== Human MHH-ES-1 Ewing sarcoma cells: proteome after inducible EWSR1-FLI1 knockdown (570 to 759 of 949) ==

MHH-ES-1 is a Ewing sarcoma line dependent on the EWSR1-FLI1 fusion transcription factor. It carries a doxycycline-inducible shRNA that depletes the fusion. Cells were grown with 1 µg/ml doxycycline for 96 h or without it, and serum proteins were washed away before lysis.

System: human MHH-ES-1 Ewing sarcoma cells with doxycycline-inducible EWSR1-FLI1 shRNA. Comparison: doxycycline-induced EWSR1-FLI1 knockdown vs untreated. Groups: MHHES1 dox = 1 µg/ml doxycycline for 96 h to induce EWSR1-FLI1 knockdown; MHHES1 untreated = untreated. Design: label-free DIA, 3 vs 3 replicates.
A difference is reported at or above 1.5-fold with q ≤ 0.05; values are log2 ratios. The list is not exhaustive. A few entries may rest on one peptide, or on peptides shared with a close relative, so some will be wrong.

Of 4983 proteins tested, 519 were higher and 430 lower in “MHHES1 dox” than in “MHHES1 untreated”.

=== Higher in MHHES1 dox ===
Tubulin beta-2B chain (TUBB2B): +0.9, 3/3 agree, q=0.002; Active breakpoint cluster region-related protein (ABR): +0.9, 3/3 agree, q=0.006; Far upstream element-binding protein 1 (FUBP1): +0.9, 3/3 agree, q=0.0006; Putative divalent cation/proton antiporter TMEM165 (TMEM165): +0.9, 3/3 agree, q=0.0004; Acyl-protein thioesterase 1 (LYPLA1): +0.9, 3/3 agree, q=0.0003; Alpha-actinin-1 (ACTN1): +0.9, 3/3 agree, q=0.002; Lysosome-associated membrane glycoprotein 2 (LAMP2): +0.9, 3/3 agree, q=0.0009; CD9 antigen (CD9): +0.9, 3/3 agree, q=0.005; GDP-fucose protein O-fucosyltransferase 2 (POFUT2): +0.9, 3/3 agree, q=0.003; Formin-binding protein 1-like (FNBP1L): +0.9, 3/3 agree, q=0.0008; Galectin-3-binding protein (LGALS3BP): +0.9, 3/3 agree, q=0.0003; Sideroflexin-3 (SFXN3): +0.9, 3/3 agree, q=0.0008.
Methylmalonate-semialdehyde/malonate-semialdehyde dehydrogenase [acylating], mitochondrial (ALDH6A1): +0.9, 3/3 agree, q=0.004; Thioredoxin reductase 1, cytoplasmic (TXNRD1): +0.9, 3/3 agree, q=0.0004; SPARC (SPARC): +0.9, 3/3 agree, q=0.0005; Vesicle transport protein SFT2C (SFT2D3): +0.9, 3/3 agree, q=0.001; Insulin-like growth factor 2 mRNA-binding protein 3 (IGF2BP3): +0.9, 3/3 agree, q=0.0002; Matrix-remodeling-associated protein 7 (MXRA7): +0.9, 3/3 agree, q=0.002; Lysosome-associated membrane glycoprotein 1 (LAMP1): +0.9, 3/3 agree, q=0.001; Glutamine amidotransferase-like class 1 domain-containing protein 3, mitochondrial (GATD3): +0.9, 3/3 agree, q=0.0008; Succinate-semialdehyde dehydrogenase, mitochondrial (ALDH5A1): +0.9, 3/3 agree, q=0.001; Electrogenic aspartate/glutamate antiporter SLC25A12, mitochondrial (SLC25A12): +0.9, 3/3 agree, q=0.03; Selenide, water dikinase 1 (SEPHS1): +0.9, 3/3 agree, q=0.001; SH3 domain-binding glutamic acid-rich-like protein 3 (SH3BGRL3): +0.8, 3/3 agree, q=0.02.
Disabled homolog 2 (DAB2): +0.8, 3/3 agree, q=0.005; PRKC apoptosis WT1 regulator protein (PAWR): +0.8, 3/3 agree, q=0.003; Very-long-chain (3R)-3-hydroxyacyl-CoA dehydratase 2 (HACD2): +0.8, 3/3 agree, q=0.04; NAD-dependent malic enzyme, mitochondrial (ME2): +0.8, 3/3 agree, q=0.0005; Glutamate dehydrogenase 1, mitochondrial (GLUD1): +0.8, 3/3 agree, q=0.0004; Interferon-inducible double-stranded RNA-dependent protein kinase activator A (PRKRA): +0.8, 3/3 agree, q=0.001; Ras-related protein R-Ras2 (RRAS2): +0.8, 3/3 agree, q=0.005; Coiled-coil domain-containing protein 90B, mitochondrial (CCDC90B): +0.8, 3/3 agree, q=0.005; Leucine zipper transcription factor-like protein 1 (LZTFL1): +0.8, 3/3 agree, q=0.001; Numb-like protein (NUMBL): +0.8, 3/3 agree, q=0.005; Ras-related protein Rab-5B (RAB5B): +0.8, 3/3 agree, q=0.0004; Autophagy-related protein 9A (ATG9A): +0.8, 3/3 agree, q=0.03.
Leucine--tRNA ligase, mitochondrial (LARS2): +0.8, 3/3 agree, q=0.003; Lys-63-specific deubiquitinase BRCC36 (BRCC3): +0.8, 3/3 agree, q=0.004; Sorting nexin-6 (SNX6): +0.8, 3/3 agree, q=0.0004; [Pyruvate dehydrogenase [acetyl-transferring]]-phosphatase 1, mitochondrial (PDP1): +0.8, 3/3 agree, q=0.007; HLA class I histocompatibility antigen, alpha chain F (HLA-F): +0.8, 3/3 agree, q=0.003; Multidrug resistance-associated protein 1 (ABCC1): +0.8, 3/3 agree, q=0.0007; 5'-deoxynucleotidase HDDC2 (HDDC2): +0.8, 3/3 agree, q=0.003; Protein transport protein Sec31A (SEC31A): +0.8, 3/3 agree, q=0.0003; Cysteine desulfurase (NFS1): +0.8, 3/3 agree, q=0.002; Oxaloacetate tautomerase FAHD1, mitochondrial (FAHD1): +0.8, 3/3 agree, q=0.001; Alpha-mannosidase 2 (MAN2A1): +0.8, 3/3 agree, q=0.004; Nitric oxide synthase 3 (NOS3): +0.8, 3/3 agree, q=0.01.
Serine/threonine-protein kinase TAO3 (TAOK3): +0.8, 3/3 agree, q=0.02; Rho guanine nucleotide exchange factor 7 (ARHGEF7): +0.8, 3/3 agree, q=0.01; Intersectin-1 (ITSN1): +0.8, 3/3 agree, q=0.0005; UDP-glucose 6-dehydrogenase (UGDH): +0.8, 3/3 agree, q=0.006; Tetratricopeptide repeat protein 38 (TTC38): +0.8, 3/3 agree, q=0.01; Cellular retinoic acid-binding protein 1 (CRABP1): +0.8, 3/3 agree, q=0.0008; Magnesium transporter MRS2 homolog, mitochondrial (MRS2): +0.8, 3/3 agree, q=0.007; Dynein axonemal heavy chain 8 (DNAH8): +0.8, 3/3 agree, q=0.001; Selenoprotein H (SELENOH): +0.8, 3/3 agree, q=0.005; WD repeat domain phosphoinositide-interacting protein 2 (WIPI2): +0.8, 3/3 agree, q=0.002; 5'-nucleotidase (NT5E): +0.8, 3/3 agree, q=0.001; Phosphoenolpyruvate carboxykinase [GTP], mitochondrial (PCK2): +0.8, 3/3 agree, q=0.001.
1-phosphatidylinositol 4,5-bisphosphate phosphodiesterase beta-4 (PLCB4): +0.8, 3/3 agree, q=0.0004; Protein PRRC1 (PRRC1): +0.8, 3/3 agree, q=0.001; Plexin-B2 (PLXNB2): +0.8, 3/3 agree, q=0.002; Plectin (PLEC): +0.8, 3/3 agree, q=0.003; Protein disulfide-isomerase A3 (PDIA3): +0.8, 3/3 agree, q=0.0005; EF-hand domain-containing protein D2 (EFHD2): +0.8, 3/3 agree, q=0.0006; Delta(3,5)-Delta(2,4)-dienoyl-CoA isomerase, mitochondrial (ECH1): +0.8, 3/3 agree, q=0.0004; Probable N-acetyltransferase 14 (NAT14): +0.8, 3/3 agree, q=0.003; 1-acyl-sn-glycerol-3-phosphate acyltransferase gamma (AGPAT3): +0.8, 3/3 agree, q=0.003; HLA class I histocompatibility antigen, alpha chain G (HLA-G): +0.8, 3/3 agree, q=0.0005; Microspherule protein 1 (MCRS1): +0.8, 3/3 agree, q=0.007; Propionyl-CoA carboxylase beta chain, mitochondrial (PCCB): +0.8, 3/3 agree, q=0.008.
Paxillin (PXN): +0.8, 3/3 agree, q=0.008; GTPase KRas (KRAS): +0.8, 3/3 agree, q=0.01; ADP-ribosylation factor-like protein 2-binding protein (ARL2BP): +0.8, 3/3 agree, q=0.006; Vesicle transport protein GOT1B (GOLT1B): +0.8, 3/3 agree, q=0.004; Calumenin (CALU): +0.8, 3/3 agree, q=0.008; Gigaxonin (GAN): +0.8, 3/3 agree, q=0.04; Leucine zipper protein 1 (LUZP1): +0.8, 3/3 agree, q=0.008; Smoothelin (SMTN): +0.8, 3/3 agree, q=0.006; Mitochondrial import receptor subunit TOM70 (TOMM70): +0.8, 3/3 agree, q=0.01; Septin-11 (SEPTIN11): +0.8, 3/3 agree, q=0.003; Non-selective voltage-gated ion channel VDAC1 (VDAC1): +0.8, 3/3 agree, q=0.0008; Arfaptin-1 (ARFIP1): +0.8, 3/3 agree, q=0.02.
Cell surface glycoprotein MUC18 (MCAM): +0.8, 3/3 agree, q=0.002; Alpha-actinin-2 (ACTN2): +0.8, 3/3 agree, q=0.01; HLA class I histocompatibility antigen, C alpha chain (HLA-C): +0.8, 3/3 agree, q=0.008; Hepatoma-derived growth factor-related protein 2 (HDGFL2): +0.8, 3/3 agree, q=0.001; Arf-GAP domain and FG repeat-containing protein 1 (AGFG1): +0.8, 3/3 agree, q=0.01; WD repeat-containing protein 48 (WDR48): +0.8, 3/3 agree, q=0.007; BRISC complex subunit Abraxas 2 (ABRAXAS2): +0.8, 3/3 agree, q=0.01; BBSome complex member BBS4 (BBS4): +0.8, 3/3 agree, q=0.03; MAP7 domain-containing protein 1 (MAP7D1): +0.8, 3/3 agree, q=0.01; Asparaginyl-tRNA synthetase (NARS2): +0.8, 3/3 agree, q=0.0007; Coiled-coil domain-containing protein 97 (CCDC97): +0.7, 3/3 agree, q=0.003.

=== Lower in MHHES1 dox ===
Coiled-coil domain-containing protein 134 (CCDC134): -0.8, 3/3 agree, q=0.03; Telomere length regulation protein TEL2 homolog (TELO2): -0.8, 3/3 agree, q=0.01; Methylthioribose-1-phosphate isomerase (MRI1): -0.8, 3/3 agree, q=0.003; Multifunctional protein CAD (CAD): -0.8, 3/3 agree, q=0.002; Thiol S-methyltransferase TMT1A (TMT1A): -0.8, 3/3 agree, q=0.02; Phosphoribosyl pyrophosphate synthase-associated protein 1 (PRPSAP1): -0.8, 3/3 agree, q=0.005; Plakophilin-1 (PKP1): -0.8, 3/3 agree, q=0.04; ADP/ATP translocase 1 (SLC25A4): -0.8, 3/3 agree, q=0.009; Tubulin-specific chaperone C (TBCC): -0.8, 3/3 agree, q=0.001; Ubiquitin conjugation factor E4 A (UBE4A): -0.7, 3/3 agree, q=0.002; Vacuolar ATPase assembly integral membrane protein VMA21 (VMA21): -0.7, 3/3 agree, q=0.05; Ribose-phosphate pyrophosphokinase 2 (PRPS2): -0.7, 3/3 agree, q=0.01; Coiled-coil domain-containing protein 93 (CCDC93): -0.7, 3/3 agree, q=0.02; Protein PTHB1 (BBS9): -0.7, 3/3 agree, q=0.02.
Thioredoxin domain-containing protein 5 (TXNDC5): -0.7, 3/3 agree, q=0.02; Small nuclear ribonucleoprotein F (SNRPF): -0.7, 3/3 agree, q=0.01; Protein ecdysoneless homolog (ECD): -0.7, 3/3 agree, q=0.002; Centromere/kinetochore protein zw10 homolog (ZW10): -0.7, 3/3 agree, q=0.001; Ras-related protein Rab-14 (RAB14): -0.7, 3/3 agree, q=0.0005; Charged multivesicular body protein 3 (CHMP3): -0.7, 3/3 agree, q=0.009; Elongation factor 2 (EEF2): -0.7, 3/3 agree, q=0.001; Calcyclin-binding protein (CACYBP): -0.7, 3/3 agree, q=0.0004; Constitutive coactivator of PPAR-gamma-like protein 2 (FAM120C): -0.7, 3/3 agree, q=0.005; Cyclin-dependent kinase 13 (CDK13): -0.7, 3/3 agree, q=0.004; Death domain-associated protein 6 (DAXX): -0.7, 3/3 agree, q=0.003; E3 ubiquitin-protein ligase ZFP91 (ZFP91): -0.7, 3/3 agree, q=0.01; Notchless protein homolog 1 (NLE1): -0.7, 3/3 agree, q=0.002; Proteasome assembly chaperone 1 (PSMG1): -0.7, 3/3 agree, q=0.003.
Ubiquitin-like-conjugating enzyme ATG3 (ATG3): -0.7, 3/3 agree, q=0.001; Serine/threonine-protein phosphatase 2A 56 kDa regulatory subunit gamma isoform (PPP2R5C): -0.7, 3/3 agree, q=0.008; Ubiquitin-conjugating enzyme E2 N (UBE2N): -0.7, 3/3 agree, q=0.004; NADH dehydrogenase [ubiquinone] 1 beta subcomplex subunit 7 (NDUFB7): -0.7, 3/3 agree, q=0.04; DNA-directed RNA polymerases I, II, and III subunit RPABC5 (POLR2L): -0.7, 3/3 agree, q=0.01; Ras GTPase-activating-like protein IQGAP3 (IQGAP3): -0.7, 3/3 agree, q=0.004; Homeobox protein Hox-C10 (HOXC10): -0.7, 3/3 agree, q=0.02; Serine/threonine-protein phosphatase 6 catalytic subunit (PPP6C): -0.7, 3/3 agree, q=0.009; Serine/threonine-protein kinase RIO1 (RIOK1): -0.7, 3/3 agree, q=0.01; Phosphoserine aminotransferase (PSAT1): -0.7, 3/3 agree, q=0.002; E3 ubiquitin-protein ligase UHRF1 (UHRF1): -0.7, 3/3 agree, q=0.01; ADP-ribosylation factor-like protein 6-interacting protein 4 (ARL6IP4): -0.7, 3/3 agree, q=0.002; Acylamino-acid-releasing enzyme (APEH): -0.7, 3/3 agree, q=0.006; Protein SAAL1 (SAAL1): -0.7, 3/3 agree, q=0.007.
Chromobox protein homolog 3 (CBX3): -0.7, 3/3 agree, q=0.0009; Transcriptional repressor p66-alpha (GATAD2A): -0.7, 3/3 agree, q=0.05; GPN-loop GTPase 3 (GPN3): -0.7, 3/3 agree, q=0.04; Protein transport protein Sec61 subunit gamma (SEC61G): -0.7, 3/3 agree, q=0.02; Nucleosome assembly protein 1-like 4 (NAP1L4): -0.7, 3/3 agree, q=0.0009; Probable ATP-dependent RNA helicase DDX5 (DDX5): -0.7, 3/3 agree, q=0.001; Aladin (AAAS): -0.7, 3/3 agree, q=0.002; Ubiquitin-conjugating enzyme E2 variant 2 (UBE2V2): -0.7, 3/3 agree, q=0.01; Glutathione S-transferase theta-1 (GSTT1): -0.7, 3/3 agree, q=0.03; Cytosolic acyl coenzyme A thioester hydrolase (ACOT7): -0.7, 3/3 agree, q=0.001; Intraflagellar transport protein 25 homolog (IFT25): -0.7, 3/3 agree, q=0.002; Vacuolar protein sorting-associated protein 29 (VPS29): -0.7, 3/3 agree, q=0.0008; Protein ELYS (AHCTF1): -0.7, 3/3 agree, q=0.05; Hypoxanthine-guanine phosphoribosyltransferase (HPRT1): -0.7, 3/3 agree, q=0.001.
RalBP1-associated Eps domain-containing protein 1 (REPS1): -0.7, 3/3 agree, q=0.005; E3 ubiquitin-protein ligase ZNF598 (ZNF598): -0.7, 3/3 agree, q=0.004; NADH dehydrogenase [ubiquinone] 1 alpha subcomplex subunit 11 (NDUFA11): -0.7, 3/3 agree, q=0.005; Dual specificity mitogen-activated protein kinase kinase 4 (MAP2K4): -0.7, 3/3 agree, q=0.005; TERF1-interacting nuclear factor 2 (TINF2): -0.7, 3/3 agree, q=0.03; ATP-binding cassette sub-family D member 3 (ABCD3): -0.7, 3/3 agree, q=0.0006; Phosphorylated adapter RNA export protein (PHAX): -0.7, 3/3 agree, q=0.007; Retinal rod rhodopsin-sensitive cGMP 3',5'-cyclic phosphodiesterase subunit delta (PDE6D): -0.7, 3/3 agree, q=0.003; C-1-tetrahydrofolate synthase, cytoplasmic (MTHFD1): -0.7, 3/3 agree, q=0.001; Exportin-2 (CSE1L): -0.7, 3/3 agree, q=0.002; Rho guanine nucleotide exchange factor 2 (ARHGEF2): -0.7, 3/3 agree, q=0.003; Sorbitol dehydrogenase (SORD): -0.7, 3/3 agree, q=0.0007; 28S rRNA (uridine-N(3))-methyltransferase (SPOUT1): -0.7, 3/3 agree, q=0.009; DNA damage-binding protein 1 (DDB1): -0.7, 3/3 agree, q=0.001.
DCN1-like protein 1 (DCUN1D1): -0.7, 3/3 agree, q=0.002; Importin-11 (IPO11): -0.7, 3/3 agree, q=0.002; Chromatin assembly factor 1 subunit A (CHAF1A): -0.7, 3/3 agree, q=0.008; Histone deacetylase 2 (HDAC2): -0.7, 3/3 agree, q=0.01; Adenosylhomocysteinase (AHCY): -0.7, 3/3 agree, q=0.003; PHD finger protein 14 (PHF14): -0.7, 3/3 agree, q=0.04; Chloride channel CLIC-like protein 1 (CLCC1): -0.7, 3/3 agree, q=0.002; Calcium-binding protein 39 (CAB39): -0.7, 3/3 agree, q=0.002; Nascent polypeptide-associated complex subunit alpha-2 (NACA2): -0.7, 3/3 agree, q=0.0008; Chromodomain-helicase-DNA-binding protein 8 (CHD8): -0.6, 3/3 agree, q=0.008; Ubiquitin-like protein 7 (UBL7): -0.6, 3/3 agree, q=0.01; Saccharopine dehydrogenase-like oxidoreductase (SCCPDH): -0.6, 3/3 agree, q=0.03; Asparagine synthetase [glutamine-hydrolyzing] (ASNS): -0.6, 3/3 agree, q=0.003; Zinc finger protein 593 (ZNF593): -0.6, 3/3 agree, q=0.04.
Cysteine and histidine-rich domain-containing protein 1 (CHORDC1): -0.6, 3/3 agree, q=0.002; Protein AHNAK2 (AHNAK2): -0.6, 3/3 agree, q=0.005; High mobility group protein B1 (HMGB1): -0.6, 3/3 agree, q=0.002; Histone-binding protein RBBP7 (RBBP7): -0.6, 3/3 agree, q=0.001; Programmed cell death protein 2 (PDCD2): -0.6, 3/3 agree, q=0.008; B-cell CLL/lymphoma 7 protein family member C (BCL7C): -0.6, 3/3 agree, q=0.04; Leucine-rich repeat transmembrane protein FLRT2 (FLRT2): -0.6, 3/3 agree, q=0.03; L-xylulose reductase (DCXR): -0.6, 3/3 agree, q=0.002; Retrotransposon-derived protein PEG10 (PEG10): -0.6, 3/3 agree, q=0.003; Mixed lineage kinase domain-like protein (MLKL): -0.6, 3/3 agree, q=0.01; NADH dehydrogenase [ubiquinone] iron-sulfur protein 7, mitochondrial (NDUFS7): -0.6, 3/3 agree, q=0.006.